Title: RGP1 (UDP-arabinopyranose mutase 1), Arabidopsis thaliana

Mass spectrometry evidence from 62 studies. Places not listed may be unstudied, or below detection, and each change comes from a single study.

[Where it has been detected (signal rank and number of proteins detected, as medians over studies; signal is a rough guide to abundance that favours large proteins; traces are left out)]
- root: no. 130 of 4800 (7 studies, 19 to 620)
- seed: no. 170 of 4600 (2 studies, 150 to 190)
- dry seed: no. 260 of 2800 (1 study)
- cultured cells: no. 330 of 3500 (3 studies, 270 to 960)
- seedling: no. 360 of 3800 (20 studies, middle half 170 to 840)
- seedling (Arabidopsis thaliana with Actinacidiphila bryophytorum): no. 360 of 2400 (1 study)
- shoot: no. 480 of 4100 (6 studies, 190 to 720)
- cell suspension culture: no. 560 of 4800 (1 study)
- seedling (Arabidopsis thaliana with Actinacidiphila cocklensis): no. 400 of 2400 (1 study)
- leaf trichomes: no. 280 of 940 (1 study)
- leaf epidermis (Arabidopsis thaliana with Fusarium graminearum): no. 600 of 3600 (1 study)
- whole plant: no. 780 of 4600 (5 studies, 94 to 1500)
- leaf epidermis: no. 710 of 3700 (1 study)
- rosette: no. 600 of 2500 (5 studies, 420 to 860)
- leaf: no. 1100 of 2600 (9 studies, middle half 760 to 1500)
- mature pollen: no. 1600 of 3700 (1 study)

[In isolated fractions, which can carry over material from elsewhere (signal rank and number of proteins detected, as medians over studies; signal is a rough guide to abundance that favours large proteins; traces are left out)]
- pollen, mitochondria: no. 35 of 880 (1 study)
- hypocotyl, membranes: no. 50 of 910 (1 study)
- inflorescence, nuclei-enriched extract: no. 98 of 3200 (1 study)
- seed, monosomes: no. 290 of 6300 (1 study)
- cell suspension culture, soluble fraction: no. 290 of 6000 (1 study)
- seed, polysomes: no. 350 of 5300 (1 study)
- hypocotyl, cytosol: no. 430 of 2900 (1 study)
- cotyledon, soluble fraction: no. 430 of 1800 (1 study)

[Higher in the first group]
- leaves of 28-day-old Arabidopsis thaliana plants; pNHP1 line vs wild type: 1.5× (n=3)
- leaves of 28-day-old Arabidopsis thaliana plants; pNHP2 line vs wild type: 1.6× (n=3)
- seeds of Arabidopsis thaliana accession Cvi-0; imbibed (48 h) vs after-ripened seeds, monosomal fraction: 1.7× (n=3)
- seeds of Arabidopsis thaliana accession Cvi-0 vs seeds of Arabidopsis thaliana accession Col-0; Cvi-0 vs Col-0, imbibed seeds, monosomal fraction: 1.8× (n=3)
- seedlings of Arabidopsis thaliana Col-0; 150 mM NaCl for 2 days vs untreated, in Col-0: 1.6× (n=3)
- 12-day-old Arabidopsis thaliana seedlings; snap33-1 mutant vs wild type: 1.6× (n=3)
- 6-day-old Arabidopsis thaliana gun1-102 mutant seedlings; lincomycin vs untreated, in gun1-102 mutant: 1.7× (n=3)

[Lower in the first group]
- dry seeds of Arabidopsis thaliana; YFP-AFP2 overexpression vs Col-0 wild type: 2.2× (n=3)
- seeds of Arabidopsis thaliana Col-0; 72 h vs 48 h after imbibition: 1.6× (n=3)
- whole seedlings of Arabidopsis thaliana Col-0 grown 3 days in the dark; 24 h white light vs 0 h (etiolated): 1.6× (n=3)
- whole seedlings of Arabidopsis thaliana Col-0 grown 3 days in the dark; 48 h white light vs 0 h (etiolated): 1.9× (n=3)
- whole seedlings of Arabidopsis thaliana Col-0 grown 3 days in the dark; 72 h white light vs 0 h (etiolated): 2.1× (n=3)
- whole seedlings of Arabidopsis thaliana Col-0 grown 3 days in the dark; 96 h white light vs 0 h (etiolated): 2.2× (n=3)

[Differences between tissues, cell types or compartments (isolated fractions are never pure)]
- Arabidopsis thaliana; purified trichomes vs trichome-depleted leaf: 4× higher (n=4)